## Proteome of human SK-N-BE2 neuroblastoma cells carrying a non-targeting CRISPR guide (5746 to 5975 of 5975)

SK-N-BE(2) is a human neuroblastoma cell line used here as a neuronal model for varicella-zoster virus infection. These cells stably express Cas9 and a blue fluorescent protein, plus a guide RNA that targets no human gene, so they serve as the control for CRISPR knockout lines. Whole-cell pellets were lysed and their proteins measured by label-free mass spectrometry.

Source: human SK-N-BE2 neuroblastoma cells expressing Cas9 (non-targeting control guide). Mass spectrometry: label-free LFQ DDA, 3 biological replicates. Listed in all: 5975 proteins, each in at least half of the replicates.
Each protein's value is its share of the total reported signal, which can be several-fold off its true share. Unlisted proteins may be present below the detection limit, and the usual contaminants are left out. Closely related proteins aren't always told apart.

| Gene | Protein id | Name | Share (ppm) |
| --- | --- | --- | --- |
| UBE3D | Q7Z6J8 | E3 ubiquitin-protein ligase E3D | 2.4 |
| NUBPL | Q8TB37 | Iron-sulfur cluster transfer protein NUBPL | 2.4 |
| IPO13 | O94829 | Importin-13 | 2.4 |
| POLR3GL | Q9BT43 | DNA-directed RNA polymerase III subunit RPC7-like | 2.4 |
| FBXO38 | Q6PIJ6 | F-box only protein 38 | 2.4 |
| R3HCC1 | Q9Y3T6 | R3H and coiled-coil domain-containing protein 1 | 2.4 |
| BCR | P11274 | Breakpoint cluster region protein | 2.3 |
| INO80C | Q6PI98 | INO80 complex subunit C | 2.3 |
| DOCK4 | Q8N1I0 | Dedicator of cytokinesis protein 4 | 2.3 |
| C1orf43 | Q9BWL3 | Protein C1orf43 | 2.3 |
| PRDM8 | Q9NQV8 | PR domain zinc finger protein 8 | 2.3 |
| GAB1 | Q13480 | GRB2-associated-binding protein 1 | 2.3 |
| TRAPPC9 | Q96Q05 | Trafficking protein particle complex subunit 9 | 2.3 |
| MPP1 | Q00013 | 55 kDa erythrocyte membrane protein | 2.3 |
| NFATC3 | Q12968 | Nuclear factor of activated T-cells, cytoplasmic 3 | 2.3 |
| PLEKHO1 | Q53GL0 | Pleckstrin homology domain-containing family O member 1 | 2.3 |
| SALL2 | Q9Y467 | Sal-like protein 2 | 2.3 |
| TUSC1 | Q2TAM9 | Tumor suppressor candidate gene 1 protein | 2.3 |
| ABAT | P80404 | 4-aminobutyrate aminotransferase, mitochondrial | 2.3 |
| FLCN | Q8NFG4 | Folliculin | 2.3 |
| PGS1 | Q32NB8 | CDP-diacylglycerol--glycerol-3-phosphate 3-phosphatidyltransferase, mitochondrial | 2.3 |
| GGT7 | Q9UJ14 | Glutathione hydrolase 7 | 2.3 |
| USP40 | Q9NVE5 | Ubiquitin carboxyl-terminal hydrolase 40 | 2.3 |
| ZFAND2B | Q8WV99 | AN1-type zinc finger protein 2B | 2.3 |
| NTAQ1 | Q96HA8 | Protein N-terminal glutamine amidohydrolase | 2.2 |
| SPRY1 | O43609 | Protein sprouty homolog 1 | 2.2 |
| TXNDC16 | Q9P2K2 | Thioredoxin domain-containing protein 16 | 2.2 |
| ARHGAP19 | Q14CB8 | Rho GTPase-activating protein 19 | 2.2 |
| CCDC32 | Q9BV29 | Coiled-coil domain-containing protein 32 | 2.2 |
| SLC25A40 | Q8TBP6 | Mitochondrial glutathione transporter SLC25A40 | 2.2 |
| PLBD1 | Q6P4A8 | Phospholipase B-like 1 | 2.2 |
| B3GLCT | Q6Y288 | Beta-1,3-glucosyltransferase | 2.2 |
| ZBTB48 | P10074 | Zinc finger and BTB domain-containing protein 48 | 2.2 |
| BRAF | P15056 | Serine/threonine-protein kinase B-raf | 2.2 |
| C1orf21 | Q9H246 | Uncharacterized protein C1orf21 | 2.2 |
| MAP3K4 | Q9Y6R4 | Mitogen-activated protein kinase kinase kinase 4 | 2.2 |
| FAM210A | Q96ND0 | Protein FAM210A | 2.2 |
| PAN2 | Q504Q3 | PAN2-PAN3 deadenylation complex catalytic subunit PAN2 | 2.2 |
| REC8 | O95072 | Meiotic recombination protein REC8 homolog | 2.2 |
| DYRK1A | Q13627 | Dual specificity tyrosine-phosphorylation-regulated kinase 1A | 2.2 |
| MARVELD1 | Q9BSK0 | MARVEL domain-containing protein 1 | 2.2 |
| SERF2 | P84101 | Small EDRK-rich factor 2 | 2.1 |
| TRAPPC2/TRAPPC2B | P0DI81 | Trafficking protein particle complex subunit 2 | 2.1 |
| IGSF3 | O75054 | Immunoglobulin superfamily member 3 | 2.1 |
| NAP1L5 | Q96NT1 | Nucleosome assembly protein 1-like 5 | 2.1 |
| KBTBD2 | Q8IY47 | Kelch repeat and BTB domain-containing protein 2 | 2.1 |
| RUSC1 | Q9BVN2 | AP-4 complex accessory subunit RUSC1 | 2.1 |
| CHGB | P05060 | Secretogranin-1 | 2.1 |
| FBXO21 | O94952 | F-box only protein 21 | 2.1 |
| SNX30 | Q5VWJ9 | Sorting nexin-30 | 2.1 |
| E2F6 | O75461 | Transcription factor E2F6 | 2.1 |
| PIK3R2 | O00459 | Phosphatidylinositol 3-kinase regulatory subunit beta | 2.1 |
| RNF34 | Q969K3 | E3 ubiquitin-protein ligase RNF34 | 2.1 |
| PROSER1 | Q86XN7 | Proline and serine-rich protein 1 | 2.1 |
| TM7SF3 | Q9NS93 | Transmembrane 7 superfamily member 3 | 2.1 |
| NAB1 | Q13506 | NGFI-A-binding protein 1 | 2.1 |
| MZT1 | Q08AG7 | Mitotic-spindle organizing protein 1 | 2.1 |
| TERF1 | P54274 | Telomeric repeat-binding factor 1 | 2.1 |
| ATG7 | O95352 | Ubiquitin-like modifier-activating enzyme ATG7 | 2.1 |
| ZNF551 | Q7Z340 | Zinc finger protein 551 | 2.1 |
| RSAD1 | Q9HA92 | Radical S-adenosyl methionine domain-containing protein 1, mitochondrial | 2 |
| KSR1 | Q8IVT5 | Kinase suppressor of Ras 1 | 2 |
| OPA3 | Q9H6K4 | Optic atrophy 3 protein | 2 |
| FN3K | Q9H479 | Fructosamine-3-kinase | 2 |
| CASP8AP2 | Q9UKL3 | CASP8-associated protein 2 | 2 |
| ZNF444 | Q8N0Y2 | Zinc finger protein 444 | 2 |
| ZNF131 | P52739 | Zinc finger protein 131 | 2 |
| CNST | Q6PJW8 | Consortin | 2 |
| PBLD | P30039 | Phenazine biosynthesis-like domain-containing protein | 2 |
| CAMKK1 | Q8N5S9 | Calcium/calmodulin-dependent protein kinase kinase 1 | 2 |
| TTC39C | Q8N584 | Tetratricopeptide repeat protein 39C | 2 |
| PDE3B | Q13370 | cGMP-inhibited 3',5'-cyclic phosphodiesterase 3B | 2 |
| ALKBH4 | Q9NXW9 | Alpha-ketoglutarate-dependent dioxygenase alkB homolog 4 | 2 |
| CRTC1 | Q6UUV9 | CREB-regulated transcription coactivator 1 | 2 |
| TRNAU1AP | Q9NX07 | tRNA selenocysteine 1-associated protein 1 | 2 |
| TSR3 | Q9UJK0 | 18S rRNA aminocarboxypropyltransferase | 1.9 |
| LRR1 | Q96L50 | Leucine-rich repeat protein 1 | 1.9 |
| GBP4 | Q96PP9 | Guanylate-binding protein 4 | 1.9 |
| COX8A | P10176 | Cytochrome c oxidase subunit 8A, mitochondrial | 1.9 |
| TTC33 | Q6PID6 | Tetratricopeptide repeat protein 33 | 1.9 |
| PTPMT1 | Q8WUK0 | Phosphatidylglycerophosphatase and protein-tyrosine phosphatase 1 | 1.9 |
| PRR11 | Q96HE9 | Proline-rich protein 11 | 1.9 |
| TCTN3 | Q6NUS6 | Tectonic-3 | 1.9 |
| RELCH | Q9P260 | RAB11-binding protein RELCH | 1.9 |
| SH3BGRL2 | Q9UJC5 | SH3 domain-binding glutamic acid-rich-like protein 2 | 1.9 |
| RFTN1 | Q14699 | Raftlin | 1.9 |
| ADARB1 | P78563 | Double-stranded RNA-specific editase 1 | 1.9 |
| SIRPB1/SIRPA | Q5TFQ8 | Signal-regulatory protein beta-1 isoform 3 | 1.9 |
| ZNF581 | Q9P0T4 | Zinc finger protein 581 | 1.9 |
| WDTC1 | Q8N5D0 | WD and tetratricopeptide repeats protein 1 | 1.9 |
| PHACTR2 | O75167 | Phosphatase and actin regulator 2 | 1.9 |
| KIAA1191 | Q96A73 | Putative monooxygenase p33MONOX | 1.9 |
| MED13L | Q71F56 | Mediator of RNA polymerase II transcription subunit 13-like | 1.9 |
| IFT22 | Q9H7X7 | Intraflagellar transport protein 22 homolog | 1.9 |
| ZDHHC17 | Q8IUH5 | Palmitoyltransferase ZDHHC17 | 1.8 |
| SLC30A9 | Q6PML9 | Proton-coupled zinc antiporter SLC30A9, mitochondrial | 1.8 |
| DCAF15 | Q66K64 | DDB1- and CUL4-associated factor 15 | 1.8 |
| UBN2 | Q6ZU65 | Ubinuclein-2 | 1.8 |
| HACD1 | B0YJ81 | Very-long-chain (3R)-3-hydroxyacyl-CoA dehydratase 1 | 1.8 |
| USP33 | Q8TEY7 | Ubiquitin carboxyl-terminal hydrolase 33 | 1.8 |
| PPDPF | Q9H3Y8 | Pancreatic progenitor cell differentiation and proliferation factor | 1.8 |
| TBC1D17 | Q9HA65 | TBC1 domain family member 17 | 1.8 |
| CCNL2 | Q96S94 | Cyclin-L2 | 1.8 |
| EYA4 | O95677 | Protein phosphatase EYA4 | 1.8 |
| AGAP1 | Q9UPQ3 | Arf-GAP with GTPase, ANK repeat and PH domain-containing protein 1 | 1.8 |
| RCCD1 | A6NED2 | RCC1 domain-containing protein 1 | 1.8 |
| CENPO | Q9BU64 | Centromere protein O | 1.8 |
| SLC1A4 | P43007 | Neutral amino acid transporter A | 1.8 |
| ZNF121 | P58317 | Zinc finger protein 121 | 1.8 |
| FOXRED2 | Q8IWF2 | FAD-dependent oxidoreductase domain-containing protein 2 | 1.8 |
| GSTM4/GSTM1 | Q03013 | Glutathione S-transferase Mu 4 | 1.8 |
| RHOBTB3 | O94955 | Rho-related BTB domain-containing protein 3 | 1.8 |
| EOGT | Q5NDL2 | EGF domain-specific O-linked N-acetylglucosamine transferase | 1.8 |
| NADK | O95544 | NAD kinase | 1.8 |
| THEM4 | Q5T1C6 | Acyl-coenzyme A thioesterase THEM4 | 1.8 |
| PJA2 | O43164 | E3 ubiquitin-protein ligase Praja-2 | 1.8 |
| CUL7 | Q14999 | Cullin-7 | 1.8 |
| GPNMB | Q14956 | Transmembrane glycoprotein NMB | 1.8 |
| KLHL12 | Q53G59 | Kelch-like protein 12 | 1.8 |
| KCTD17 | Q8N5Z5 | BTB/POZ domain-containing protein KCTD17 | 1.8 |
| CKAP2L | Q8IYA6 | Cytoskeleton-associated protein 2-like | 1.8 |
| KAT6A | Q92794 | Histone acetyltransferase KAT6A | 1.8 |
| DENND5A | Q6IQ26 | DENN domain-containing protein 5A | 1.7 |
| FBXL20 | Q96IG2 | F-box/LRR-repeat protein 20 | 1.7 |
| FBXL6 | Q8N531 | F-box/LRR-repeat protein 6 | 1.7 |
| C19orf47 | Q8N9M1 | Uncharacterized protein C19orf47 | 1.7 |
| PALMD | Q9NP74 | Palmdelphin | 1.7 |
| VANGL2 | Q9ULK5 | Vang-like protein 2 | 1.7 |
| PITPNC1 | Q9UKF7 | Cytoplasmic phosphatidylinositol transfer protein 1 | 1.7 |
| DYNC2I1 | Q8WVS4 | Cytoplasmic dynein 2 intermediate chain 1 | 1.7 |
| MGRN1/RNF157 | O60291 | E3 ubiquitin-protein ligase MGRN1 | 1.7 |
| AEBP2 | Q6ZN18 | Zinc finger protein AEBP2 | 1.7 |
| ADAMTS4 | O75173 | A disintegrin and metalloproteinase with thrombospondin motifs 4 | 1.7 |
| BTN2A1 | Q7KYR7 | Butyrophilin subfamily 2 member A1 | 1.7 |
| PLPP6 | Q8IY26 | Polyisoprenoid diphosphate/phosphate phosphohydrolase PLPP6 | 1.7 |
| WDR20 | Q8TBZ3 | WD repeat-containing protein 20 | 1.7 |
| LRCH4 | O75427 | Leucine-rich repeat and calponin homology domain-containing protein 4 | 1.7 |
| CHM | P24386 | Rab proteins geranylgeranyltransferase component A 1 | 1.7 |
| ANKRD13A | Q8IZ07 | Ankyrin repeat domain-containing protein 13A | 1.7 |
| SLC25A10 | Q9UBX3 | Mitochondrial dicarboxylate carrier | 1.6 |
| MRM2 | Q9UI43 | rRNA methyltransferase 2, mitochondrial | 1.6 |
| RPL26L1 | Q9UNX3 | Ribosomal protein uL24-like | 1.6 |
| DNA2 | P51530 | DNA replication ATP-dependent helicase/nuclease DNA2 | 1.6 |
| ANKRD46 | Q86W74 | Ankyrin repeat domain-containing protein 46 | 1.6 |
| ZNF652/ZBTB47 | Q9Y2D9 | Zinc finger protein 652 | 1.6 |
| MCTS2 | A0A3B3IRV3 | Malignant T-cell-amplified sequence 2 | 1.6 |
| NPRL3 | Q12980 | GATOR1 complex protein NPRL3 | 1.6 |
| BCAR3 | O75815 | Breast cancer anti-estrogen resistance protein 3 | 1.6 |
| AP4M1 | O00189 | AP-4 complex subunit mu-1 | 1.6 |
| GPR180 | Q86V85 | Integral membrane protein GPR180 | 1.6 |
| FERMT1 | Q9BQL6 | Fermitin family homolog 1 | 1.6 |
| CDC37L1 | Q7L3B6 | Hsp90 co-chaperone Cdc37-like 1 | 1.6 |
| ABCD1 | P33897 | ATP-binding cassette sub-family D member 1 | 1.6 |
| DYNC2LI1 | Q8TCX1 | Cytoplasmic dynein 2 light intermediate chain 1 | 1.5 |
| SRXN1 | Q9BYN0 | Sulfiredoxin-1 | 1.5 |
| TVP23B/TVP23C | Q9NYZ1 | Golgi apparatus membrane protein TVP23 homolog B | 1.5 |
| DMXL2 | Q8TDJ6 | DmX-like protein 2 | 1.5 |
| ZNF691 | Q5VV52 | Zinc finger protein 691 | 1.5 |
| FAM117B | Q6P1L5 | Protein FAM117B | 1.5 |
| DDX11L8/DDX12P/DDX11 | A8MPP1 | Putative ATP-dependent DNA helicase DDX11-like protein 8 | 1.5 |
| SIRT3 | Q9NTG7 | NAD-dependent protein deacetylase sirtuin-3, mitochondrial | 1.5 |
| SLC33A1 | O00400 | Acetyl-coenzyme A transporter 1 | 1.5 |
| BPGM | P07738 | Bisphosphoglycerate mutase | 1.5 |
| ARK2N | Q96B23 | Protein ARK2N | 1.5 |
| PWWP2A | Q96N64 | PWWP domain-containing protein 2A | 1.5 |
| USP4 | Q13107 | Ubiquitin carboxyl-terminal hydrolase 4 | 1.5 |
| SRGAP1 | Q7Z6B7 | SLIT-ROBO Rho GTPase-activating protein 1 | 1.5 |
| SUMF1 | Q8NBK3 | Formylglycine-generating enzyme | 1.5 |
| FARP2 | O94887 | FERM, ARHGEF and pleckstrin domain-containing protein 2 | 1.4 |
| DAPK3/DAPK2 | O43293 | Death-associated protein kinase 3 | 1.4 |
| ACP6 | Q9NPH0 | Lysophosphatidic acid phosphatase type 6 | 1.4 |
| NUDT16 | Q96DE0 | U8 snoRNA-decapping enzyme | 1.4 |
| CUEDC1 | Q9NWM3 | CUE domain-containing protein 1 | 1.4 |
| GCA | P28676 | Grancalcin | 1.4 |
| MAPK7 | Q13164 | Mitogen-activated protein kinase 7 | 1.4 |
| JADE3 | Q92613 | Protein Jade-3 | 1.4 |
| ZNF827 | Q17R98 | Zinc finger protein 827 | 1.4 |
| SERPINB8 | P50452 | Serpin B8 | 1.4 |
| BTBD1 | Q9H0C5 | BTB/POZ domain-containing protein 1 | 1.4 |
| DCAF5 | Q96JK2 | DDB1- and CUL4-associated factor 5 | 1.4 |
| KIF16B | Q96L93 | Kinesin-like protein KIF16B | 1.4 |
| GTF3A | Q92664 | Transcription factor IIIA | 1.4 |
| CDAN1 | Q8IWY9 | Codanin-1 | 1.4 |
| PNPLA8 | Q9NP80 | Calcium-independent phospholipase A2-gamma | 1.4 |
| OSBPL6 | Q9BZF3 | Oxysterol-binding protein-related protein 6 | 1.4 |
| ALKBH7 | Q9BT30 | Alpha-ketoglutarate-dependent dioxygenase alkB homolog 7, mitochondrial | 1.3 |
| RCHY1 | Q96PM5 | RING finger and CHY zinc finger domain-containing protein 1 | 1.3 |
| ZNF239 | Q16600 | Zinc finger protein 239 | 1.3 |
| ACSF2 | Q96CM8 | Medium-chain acyl-CoA ligase ACSF2, mitochondrial | 1.3 |
| PHETA1 | Q8N4B1 | Sesquipedalian-1 | 1.3 |
| IFT20 | Q8IY31 | Intraflagellar transport protein 20 homolog | 1.3 |
| RNF138 | Q8WVD3 | E3 ubiquitin-protein ligase RNF138 | 1.3 |
| ZBTB5 | O15062 | Zinc finger and BTB domain-containing protein 5 | 1.2 |
| FBXO5 | Q9UKT4 | F-box only protein 5 | 1.2 |
| MINK1 | Q8N4C8 | Misshapen-like kinase 1 | 1.2 |
| AFTPH | Q6ULP2 | Aftiphilin | 1.2 |
| ACADS | P16219 | Short-chain specific acyl-CoA dehydrogenase, mitochondrial | 1.2 |
| CENPK | Q9BS16 | Centromere protein K | 1.2 |
| HACL1 | Q9UJ83 | 2-hydroxyacyl-CoA lyase 1 | 1.2 |
| TIAM1 | Q13009 | Rho guanine nucleotide exchange factor TIAM1 | 1.1 |
| RECQL4 | O94761 | ATP-dependent DNA helicase Q4 | 1.1 |
| THUMPD2 | Q9BTF0 | U6 snRNA (guanine-N(2))-methyltransferase THUMPD2 | 1.1 |
| INO80B | Q9C086 | INO80 complex subunit B | 1.1 |
| CECR2 | Q9BXF3 | Chromatin remodeling regulator CECR2 | 1.1 |
| RC3H2 | Q9HBD1 | Roquin-2 | 1.1 |
| TPGS1 | Q6ZTW0 | Tubulin polyglutamylase complex subunit 1 | 1.1 |
| SDCCAG8 | Q86SQ7 | Serologically defined colon cancer antigen 8 | 1.1 |
| IFT122 | Q9HBG6 | Intraflagellar transport protein 122 homolog | 1.1 |
| DGLUCY | Q7Z3D6 | D-glutamate cyclase, mitochondrial | 1.1 |
| TRAPPC8 | Q9Y2L5 | Trafficking protein particle complex subunit 8 | 1.1 |
| RAP1GAP2 | Q684P5 | Rap1 GTPase-activating protein 2 | 1 |
| SMPD1 | P17405 | Sphingomyelin phosphodiesterase | 1 |
| DSTYK | Q6XUX3 | Dual serine/threonine and tyrosine protein kinase | 1 |
| CDH11 | P55287 | Cadherin-11 | 1 |
| RAB31 | Q13636 | Ras-related protein Rab-31 | 1 |
| SELENOK | Q9Y6D0 | Selenoprotein K | 1 |
| TCEANC2 | Q96MN5 | Transcription elongation factor A N-terminal and central domain-containing protein 2 | 0.97 |
| TBCK | Q8TEA7 | TBC domain-containing protein kinase-like protein | 0.97 |
| WDSUB1 | Q8N9V3 | WD repeat, SAM and U-box domain-containing protein 1 | 0.96 |
| HNMT | P50135 | Histamine N-methyltransferase | 0.95 |
| IFT43 | Q96FT9 | Intraflagellar transport protein 43 homolog | 0.88 |
| SIK2 | Q9H0K1 | Serine/threonine-protein kinase SIK2 | 0.87 |
| BRWD3 | Q6RI45 | Bromodomain and WD repeat-containing protein 3 | 0.86 |
| ADGRL3 | E7EMR3 | Latrophilin-3 | 0.84 |
| CENPI | Q92674 | Centromere protein I | 0.84 |
| ITGA8 | P53708 | Integrin alpha-8 | 0.82 |
| SPHK2 | Q9NRA0 | Sphingosine kinase 2 | 0.8 |
| ZBTB17 | Q13105 | Zinc finger and BTB domain-containing protein 17 | 0.78 |
| GMIP | Q9P107 | GEM-interacting protein | 0.78 |
| CHPF | Q8IZ52 | Chondroitin sulfate synthase 2 | 0.66 |